== DNA-directed RNA polymerase subunit omega (rpoZ) in Zymomonas mobilis ==

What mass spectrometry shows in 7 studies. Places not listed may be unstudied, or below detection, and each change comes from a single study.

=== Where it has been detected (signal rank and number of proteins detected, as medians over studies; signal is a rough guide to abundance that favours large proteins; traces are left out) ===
* cultured cells — #260 of 1500 (7 studies, 140 to 340)

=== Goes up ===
* 50% hydrolysate vs minimal medium — Zymomonas mobilis ZM4 cultures grown anaerobically — 1.7-fold (n=3)

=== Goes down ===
* cellobiose-adapted growth vs glucose growth — cell pellets of Zymomonas mobilis ZM4 expressing Caulobacter crescentus glycosyl hydrolase GH3 — 1.8-fold (n=3)
* aerobic vs anaerobic growth, rich medium, growth phase — Zymomonas mobilis ZM4 cells grown in rich medium with glucose — 1.7-fold (n=3)
* aerobic vs anaerobic growth, rich medium, stationary phase — Zymomonas mobilis ZM4 cells grown in rich medium with glucose — 2.3-fold (n=3)
* minimal vs rich medium, anaerobic, stationary phase — Zymomonas mobilis ZM4 cells grown in minimal medium with glucose vs Zymomonas mobilis ZM4 cells grown in rich medium with glucose — 1.8-fold (n=3)